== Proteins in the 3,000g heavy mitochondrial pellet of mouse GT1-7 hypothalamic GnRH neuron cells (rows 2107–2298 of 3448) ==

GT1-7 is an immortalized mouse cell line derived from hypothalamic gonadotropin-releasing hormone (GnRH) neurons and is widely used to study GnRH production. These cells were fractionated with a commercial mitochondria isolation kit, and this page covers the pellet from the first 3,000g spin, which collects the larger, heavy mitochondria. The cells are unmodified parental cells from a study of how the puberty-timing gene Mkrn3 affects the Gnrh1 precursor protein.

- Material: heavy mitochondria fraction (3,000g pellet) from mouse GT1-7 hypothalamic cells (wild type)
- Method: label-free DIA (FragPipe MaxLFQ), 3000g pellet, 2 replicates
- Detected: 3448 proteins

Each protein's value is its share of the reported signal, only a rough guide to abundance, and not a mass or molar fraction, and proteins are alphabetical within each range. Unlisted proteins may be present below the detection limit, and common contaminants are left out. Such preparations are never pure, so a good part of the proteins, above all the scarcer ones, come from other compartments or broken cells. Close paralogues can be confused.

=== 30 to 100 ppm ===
- ATP-binding cassette sub-family D member 1 (Abcd1)
- Acyl-CoA-binding domain-containing protein 5 (Acbd5)
- Apoptotic chromatin condensation inducer in the nucleus (Acin1)
- Long-chain-fatty-acid--CoA ligase 5 (Acsl5)
- Adhesion G protein-coupled receptor A3 (Adgra3)
- Adenylosuccinate synthetase isozyme 2 (Adss2)
- Actin filament-associated protein 1 (Afap1)
- Arf-GAP domain and FG repeat-containing protein 2 (Agfg2)
- 1-acyl-sn-glycerol-3-phosphate acyltransferase epsilon (Agpat5)
- Aldehyde dehydrogenase family 16 member A1 (Aldh16a1)
- MICOS complex subunit Mic26 (Apoo)
- ADP-ribosylation factor 6 (Arf6)
- ADP-ribosylation factor-like protein 15 (Arl15)
- Beta-arrestin-1 (Arrb1)
- Splicing regulator ARVCF (Arvcf)
- Tether containing UBX domain for GLUT4 (Aspscr1)
- Branched-chain-amino-acid aminotransferase, mitochondrial (Bcat2)
- 2-oxoisovalerate dehydrogenase subunit beta, mitochondrial (Bckdhb)
- Bcl-2-like protein 1 (Bcl2l1)
- BH3-interacting domain death agonist (Bid)
- Transcription factor BTF3 homolog 4 (Btf3l4)
- Coiled-coil domain-containing protein 80 (Ccdc80)
- Coiled-coil domain-containing protein 93 (Ccdc93)
- Cyclin-dependent kinase 5 (Cdk5)
- Cold-inducible RNA-binding protein (Cirbp)
- H(+)/Cl(-) exchange transporter 3 (Clcn3)
- Cytosolic non-specific dipeptidase (Cndp2)
- Metal transporter CNNM4 (Cnnm4)
- Cytochrome c oxidase assembly factor 7 (Coa7)
- Bifunctional coenzyme A synthase (Coasy)
- COMM domain-containing protein 9 (Commd9)
- COP9 signalosome complex subunit 2 (Cops2)
- Oxygen-dependent coproporphyrinogen-III oxidase, mitochondrial (Cpox)
- Transcriptional repressor CTCF (Ctcf)
- Beta-catenin-like protein 1 (Ctnnbl1)
- Cullin-3 (Cul3)
- Uncharacterized protein C6orf47 homolog (D17h6s53e)
- Acyl-CoA-binding protein (Dbi)
- DDB1- and CUL4-associated factor 7 (Dcaf7)
- DENN domain-containing protein 2B (Dennd2b)
- Dihydroorotate dehydrogenase (quinone), mitochondrial (Dhodh)
- Dehydrogenase/reductase SDR family member 13 (Dhrs13)
- Dystrobrevin alpha (Dtna)
- Dual specificity protein phosphatase 3 (Dusp3)
- Cytoplasmic dynein 1 light intermediate chain 1 (Dync1li1)
- Cytoplasmic dynein 1 light intermediate chain 2 (Dync1li2)
- Enoyl-CoA hydratase domain-containing protein 2, mitochondrial (Echdc2)
- Extracellular matrix protein 1 (Ecm1)
- Selenocysteine-specific elongation factor (Eefsec)
- Interferon-induced, double-stranded RNA-activated protein kinase (Eif2ak2)
- Translation initiation factor eIF2B subunit epsilon (Eif2b5)
- ELMO domain-containing protein 2 (Elmod2)
- Bis(5'-adenosyl)-triphosphatase enpp4 (Enpp4)
- Epidermal growth factor receptor substrate 15 (Eps15)
- Exocyst complex component 6B (Exoc6b)
- Exosome complex component MTR3 (Exosc6)
- FAS-associated factor 1 (Faf1)
- Glycosaminoglycan xylosylkinase (Fam20b)
- Protein FAM98A (Fam98a)
- FERM domain-containing protein 4B (Frmd4b)
- Alpha-(1,6)-fucosyltransferase (Fut8)
- Growth arrest-specific protein 1 (Gas1)
- Glutamine amidotransferase-like class 1 domain-containing protein 1 (Gatd1)
- ARF GTPase-activating protein GIT1 (Git1)
- Gap junction alpha-1 protein (Gja1)
- Glycosyltransferase 8 domain-containing protein 1 (Glt8d1)
- Cytokine-like nuclear factor N-PAC (Glyr1)
- Ganglioside GM2 activator (Gm2a)
- Glia maturation factor beta (Gmfb)
- Guanine nucleotide-binding protein-like 1 (Gnl1)
- GTP-binding protein 8 (Gtpbp8)
- Very-long-chain (3R)-3-hydroxyacyl-CoA dehydratase 2 (Hacd2)
- Hypoxanthine-guanine phosphoribosyltransferase (Hprt1)
- Iron-sulfur cluster co-chaperone protein HscB (Hscb)
- Heat shock 70 kDa protein 13 (Hspa13)
- Heat shock 70 kDa protein 4L (Hspa4l)
- 17S U2 SnRNP complex component HTATSF1 (Htatsf1)
- Inositol-3-phosphate synthase 1 (Isyna1)
- Intersectin-2 (Itsn2)
- Tyrosine-protein kinase JAK1 (Jak1)
- Junctophilin-2 (Jph2)
- Kinesin-like protein KIF1A (Kif1a)
- Lipoyl synthase, mitochondrial (Lias)
- Lon protease homolog 2, peroxisomal (Lonp2)
- Lymphocyte antigen 6C1 (Ly6c1)
- ADP-ribose glycohydrolase MACROD1 (Macrod1)
- MARCKS-related protein (Marcksl1)
- S-adenosylmethionine synthase isoform type-2 (Mat2a)
- Mucolipin-1 (Mcoln1)
- Mitochondrial fission factor (Mff)
- Proliferation marker protein Ki-67 (Mki67)
- MOB-like protein phocein (Mob4)
- Large ribosomal subunit protein uL4m (Mrpl4)
- Large ribosomal subunit protein mL44 (Mrpl44)
- Small ribosomal subunit protein mS26 (Mrps26)
- Small ribosomal subunit protein mS34 (Mrps34)
- Protein misato homolog 1 (Msto1)
- Metallothionein-1 (Mt1)
- Major vault protein (Mvp)
- Unconventional myosin-VIIa (Myo7a)
- Negative elongation factor E (Nelfe)
- Sialidase-1 (Neu1)
- H/ACA ribonucleoprotein complex subunit 3 (Nop10)
- Nucleolar protein 14 (Nop14)
- Nucleolar protein 56 (Nop56)
- Cytosolic Fe-S cluster assembly factor NUBP1 (Nubp1)
- Nuclear pore complex protein Nup98-Nup96 (Nup98)
- UDP-N-acetylglucosamine--peptide N-acetylglucosaminyltransferase 110 kDa subunit (Ogt)
- Obg-like ATPase 1 (Ola1)
- Oxidoreductase NAD-binding domain-containing protein 1 (Oxnad1)
- Protein PALS2 (Pals2)
- Partitioning defective 3 homolog (Pard3)
- PEST proteolytic signal-containing nuclear protein (Pcnp)
- Programmed cell death protein 5 (Pdcd5)
- [Pyruvate dehydrogenase [acetyl-transferring]]-phosphatase 1, mitochondrial (Pdp1)
- 6-phosphogluconate dehydrogenase, decarboxylating (Pgd)
- PHD finger protein 6 (Phf6)
- Phosphatidylinositol transfer protein alpha isoform (Pitpna)
- Pyridoxal phosphate homeostasis protein (Plpbp)
- Phospholipid scramblase 1 (Plscr1)
- Bifunctional polynucleotide phosphatase/kinase (Pnkp)
- Pinin (Pnn)
- Inorganic pyrophosphatase (Ppa1)
- Peptidyl-prolyl cis-trans isomerase H (Ppih)
- Protein phosphatase 1F (Ppm1f)
- Protein phosphatase methylesterase 1 (Ppme1)
- Serine/threonine-protein phosphatase 6 catalytic subunit (Ppp6c)
- cAMP-dependent protein kinase type II-alpha regulatory subunit (Prkar2a)
- Protein kinase C alpha type (Prkca)
- Proteasome subunit beta type-2 (Psmb2)
- Paraspeckle component 1 (Pspc1)
- Tyrosine-protein phosphatase non-receptor type 11 (Ptpn11)
- Receptor-type tyrosine-protein phosphatase S (Ptprs)
- 2-phosphoxylose phosphatase 1 (Pxylp1)
- Uncharacterized protein FLJ45252 homolog (Q6PIU9)
- Ras-related protein Rab-23 (Rab23)
- Ras-related protein Rab-3A (Rab3a)
- RNA-binding motif, single-stranded-interacting protein 1 (Rbms1)
- Retinol dehydrogenase 14 (Rdh14)
- Reticulophagy regulator 1 (Retreg1)
- Ribosomal protein S6 kinase alpha-3 (Rps6ka3)
- Ribonucleoside-diphosphate reductase subunit M2 (Rrm2)
- RUS family member 1 (Rusf1)
- Succinate dehydrogenase [ubiquinone] cytochrome b small subunit, mitochondrial (Sdhd)
- Nucleoporin SEH1 (Seh1l)
- Protein sel-1 homolog 1 (Sel1l)
- Serpin B6 (Serpinb6)
- Vesicle transport protein SFT2C (Sft2d3)
- Signal-induced proliferation-associated 1-like protein 3 (Sipa1l3)
- Solute carrier family 12 member 4 (Slc12a4)
- Long-chain fatty acid transport protein 1 (Slc27a1)
- Sodium/hydrogen exchanger 7 (Slc9a7)
- SWI/SNF-related matrix-associated actin-dependent regulator of chromatin subfamily A member 5 (Smarca5)
- Sphingomyelin phosphodiesterase 4 (Smpd4)
- U5 small nuclear ribonucleoprotein 200 kDa helicase (Snrnp200)
- U2 small nuclear ribonucleoprotein A' (Snrpa1)
- Signal peptide peptidase-like 2A (Sppl2a)
- Serine palmitoyltransferase 1 (Sptlc1)
- Signal recognition particle subunit SRP54 (Srp54)
- Serine/arginine repetitive matrix protein 2 (Srrm2)
- Lupus La protein homolog (Ssb)
- Double-stranded RNA-binding protein Staufen homolog 1 (Stau1)
- Syntaxin-16 (Stx16)
- Syntaxin-17 (Stx17)
- ATP-dependent RNA helicase SUPV3L1, mitochondrial (Supv3l1)
- Supervillin (Svil)
- Synaptojanin-2-binding protein (Synj2bp)
- Synemin (Synm)
- Threonine--tRNA ligase 2, cytoplasmic (Tars3)
- TBC1 domain family member 15 (Tbc1d15)
- Protein THEM6 (Them6)
- Nucleolysin TIAR (Tial1)
- Transmembrane protein 106B (Tmem106b)
- Mechanosensitive cation channel TMEM63A (Tmem63a)
- Transmembrane protein 9B (Tmem9b)
- Thioredoxin-related transmembrane protein 2 (Tmx2)
- Cdc42-interacting protein 4 (Trip10)
- tRNA (uracil-5-)-methyltransferase homolog A (Trmt2a)
- E3 ubiquitin-protein ligase UBR4 (Ubr4)
- Nucleolar transcription factor 1 (Ubtf)
- Uridine-cytidine kinase 1 (Uck1)
- Vesicle-associated membrane protein 7 (Vamp7)
- Intermembrane lipid transfer protein VPS13B (Vps13b)
- VPS35 endosomal protein-sorting factor-like (Vps35l)
- Vacuolar protein sorting-associated protein 45 (Vps45)
- Vacuolar protein sorting-associated protein 4A (Vps4a)
- Vesicle transport through interaction with t-SNAREs homolog 1B (Vti1b)
- von Willebrand factor A domain-containing protein 5A (Vwa5a)
- WASH complex subunit 1 (Washc1)
- WASH complex subunit 5 (Washc5)
- tRNA (34-2'-O)-methyltransferase regulator WDR6 (Wdr6)
- Transcriptional coactivator YAP1 (Yap1)